## MYB chromatin immunoprecipitation–mass spectrometry in human Jurkat cells after dTAG-induced MYB degradation [1-110 of 221]

Jurkat T-ALL cells with MYB fused to an FKBP12-F36V degron were treated with a dTAG degrader, which tags the fusion protein for proteasomal destruction. Crosslinked chromatin from the treated cells was then immunoprecipitated with an anti-MYB antibody and compared with a non-specific rabbit IgG pull-down from the same treated cells. The question is which proteins still co-purify once most MYB is gone.

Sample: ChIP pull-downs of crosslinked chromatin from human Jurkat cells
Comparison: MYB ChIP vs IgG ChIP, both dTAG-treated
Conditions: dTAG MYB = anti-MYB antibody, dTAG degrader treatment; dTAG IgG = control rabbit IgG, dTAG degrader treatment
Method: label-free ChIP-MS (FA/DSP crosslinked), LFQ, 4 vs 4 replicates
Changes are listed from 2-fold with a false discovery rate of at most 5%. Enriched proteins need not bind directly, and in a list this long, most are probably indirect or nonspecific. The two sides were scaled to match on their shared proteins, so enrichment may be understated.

Of 1258 proteins tested, 221 were enriched.

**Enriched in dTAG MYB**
Transcription factor 12 (TCF12): 1700×
E3 ubiquitin-protein ligase TRIM33 (TRIM33): 230×
Histone acetyltransferase p300 (EP300): 100×
Nuclear receptor corepressor 1 (NCOR1): 34×
Vacuolar protein sorting-associated protein 51 homolog (VPS51): 27×
Fanconi anemia group D2 protein (FANCD2): 20×
Mediator of RNA polymerase II transcription subunit 12 (MED12): 18×
Outer kinetochore KNL1 complex subunit KNL1 (KNL1): 11×
E3 ubiquitin-protein ligase BRE1A (RNF20): 11×
Condensin-2 complex subunit D3 (NCAPD3): 11×
Transcriptional activator Myb (MYB): 9.8×
Nuclear receptor corepressor 2 (NCOR2): 9.3×
Zinc finger MYM-type protein 4 (ZMYM4): 9.3×
Transcription initiation factor IIB (GTF2B): 8.9×
Protein TASOR (TASOR): 8.5×
A-kinase anchor protein 8-like (AKAP8L): 8.1×
Mediator of RNA polymerase II transcription subunit 23 (MED23): 7.3×
SURP and G-patch domain-containing protein 2 (SUGP2): 7×
Nucleus accumbens-associated protein 1 (NACC1): 6.5×
tRNA-dihydrouridine(47) synthase [NAD(P)(+)]-like (DUS3L): 6.3×
Heterogeneous nuclear ribonucleoprotein L-like (HNRNPLL): 6.3×
Ribonucleoprotein PTB-binding 1 (RAVER1): 6.3×
Exportin-5 (XPO5): 5.6×
Integrator complex assembly factor BRAT1 (BRAT1): 5.5×
Zinc finger MYM-type protein 2 (ZMYM2): 5.3×
SWI/SNF-related matrix-associated actin-dependent regulator of chromatin subfamily D member 2 (SMARCD2): 5.3×
WD repeat-containing protein 76 (WDR76): 5.2×
Symplekin (SYMPK): 5.1×
Zinc finger protein 512 (ZNF512): 5×
RNA-binding protein 14 (RBM14): 5×
Heterogeneous nuclear ribonucleoprotein H2 (HNRNPH2): 5×
Lysine-specific demethylase 2A (KDM2A): 4.9×
Telomere-associated protein RIF1 (RIF1): 4.9×
Chromodomain-helicase-DNA-binding protein 8 (CHD8): 4.9×
Core-binding factor subunit beta (CBFB): 4.8×
General transcription factor 3C polypeptide 3 (GTF3C3): 4.8×
RNA-binding protein 27 (RBM27): 4.8×
Sex comb on midleg-like protein 2 (SCML2): 4.8×
Transducin-like enhancer protein 3 (TLE3): 4.7×
TAR DNA-binding protein 43 (TARDBP): 4.7×
Inner centromere protein (INCENP): 4.6×
Protein CMSS1 (CMSS1): 4.5×
Cleavage and polyadenylation specificity factor subunit 7 (CPSF7): 4.5×
B-cell lymphoma/leukemia 11B (BCL11B): 4.4×
Zinc finger RNA-binding protein (ZFR): 4.3×
Protein C-ets-1 (ETS1): 4.2×
Paraspeckle component 1 (PSPC1): 4.1×
Small ubiquitin-related modifier 1 (SUMO1): 4×
Protein PML (PML): 4×
LIM domain-binding protein 1 (LDB1): 4×
Condensin-2 complex subunit G2 (NCAPG2): 3.9×
YLP motif-containing protein 1 (YLPM1): 3.9×
DNA-binding protein SATB1 (SATB1): 3.9×
Interferon regulatory factor 2-binding protein 2 (IRF2BP2): 3.9×
Lymphoid enhancer-binding factor 1 (LEF1): 3.8×

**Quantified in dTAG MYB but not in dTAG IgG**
Polyhomeotic-like protein 3 (PHC3): 4/4 replicates
Friend leukemia integration 1 transcription factor (FLI1): 4/4 replicates
E3 ubiquitin-protein ligase Topors (TOPORS): 4/4 replicates
E3 ubiquitin-protein ligase COP1 (COP1): 4/4 replicates
Pre-mRNA 3'-end-processing factor FIP1 (FIP1L1): 4/4 replicates
Serine/threonine-protein kinase PLK1 (PLK1): 4/4 replicates
Sentrin-specific protease 3 (SENP3): 4/4 replicates
Activating transcription factor 7-interacting protein 1 (ATF7IP): 4/4 replicates
Transcription factor 4 (TCF4): 4/4 replicates
Transcription factor 7 (TCF7): 4/4 replicates
BCL11 transcription factor A (BCL11A): 4/4 replicates
Regulation of nuclear pre-mRNA domain-containing protein 2 (RPRD2): 4/4 replicates
SWI/SNF-related matrix-associated actin-dependent regulator of chromatin subfamily E member 1 (SMARCE1): 4/4 replicates
Pre-B-cell leukemia transcription factor 3 (PBX3): 4/4 replicates
Nuclear receptor subfamily 2 group C member 2 (NR2C2): 4/4 replicates
E3 ubiquitin-protein ligase RFWD3 (RFWD3): 4/4 replicates
E3 SUMO-protein ligase PIAS1 (PIAS1): 4/4 replicates
Zinc finger protein 148 (ZNF148): 4/4 replicates
Zinc finger protein ubi-d4 (DPF2): 4/4 replicates
CREB-binding protein (CREBBP): 4/4 replicates
E3 ubiquitin-protein ligase RNF169 (RNF169): 4/4 replicates
Trans-acting T-cell-specific transcription factor GATA-3 (GATA3): 4/4 replicates
Helicase ARIP4 (RAD54L2): 4/4 replicates
Rho family-interacting cell polarization regulator 2 (RIPOR2): 4/4 replicates
DNA nucleotidylexotransferase (DNTT): 4/4 replicates
Lysine-specific demethylase 5C (KDM5C): 4/4 replicates
DNA polymerase epsilon catalytic subunit A (POLE): 4/4 replicates
Zinc finger MYM-type protein 3 (ZMYM3): 4/4 replicates
Protein ECT2 (ECT2): 4/4 replicates
CUGBP Elav-like family member 1 (CELF1): 4/4 replicates
Zinc finger CCCH-type with G patch domain-containing protein (ZGPAT): 4/4 replicates
Zinc finger protein 362 (ZNF362): 4/4 replicates
Probable fibrosin-1 (FBRS): 4/4 replicates
Zinc finger protein 318 (ZNF318): 4/4 replicates
Unhealthy ribosome biogenesis protein 2 homolog (URB2): 4/4 replicates
Transcriptional regulator QRICH1 (QRICH1): 4/4 replicates
BEN domain-containing protein 3 (BEND3): 4/4 replicates
Origin recognition complex subunit 3 (ORC3): 4/4 replicates
Cullin-associated NEDD8-dissociated protein 2 (CAND2): 4/4 replicates
Nuclear receptor coactivator 3 (NCOA3): 4/4 replicates
AT-rich interactive domain-containing protein 5B (ARID5B): 4/4 replicates
Zinc finger protein 281 (ZNF281): 4/4 replicates
Zinc finger protein 654 (ZNF654): 4/4 replicates
Mitotic deacetylase-associated SANT domain protein (MIDEAS): 4/4 replicates
Splicing factor C9orf78 (C9orf78): 4/4 replicates
Zinc finger and BTB domain-containing protein 21 (ZBTB21): 4/4 replicates
DNA fragmentation factor subunit alpha (DFFA): 4/4 replicates
Zinc finger protein 668 (ZNF668): 4/4 replicates
5-azacytidine-induced protein 2 (AZI2): 4/4 replicates
Retinoic acid-induced protein 1 (RAI1): 4/4 replicates
Protein MCM10 homolog (MCM10): 4/4 replicates
Casein kinase I isoform alpha (CSNK1A1): 4/4 replicates
Nuclear receptor coactivator 1 (NCOA1): 4/4 replicates
Probable ATP-dependent RNA helicase DDX52 (DDX52): 4/4 replicates
PWWP domain-containing DNA repair factor 3A (PWWP3A): 4/4 replicates

MYB was still enriched over IgG but at far lower levels than in vehicle-treated cells, so some protein escaped degradation. Its main partners, TCF12, TRIM33, EP300, NCOR1/2 and Mediator, remained strongly enriched. This may reflect the remaining MYB or binding of the antibody to other proteins.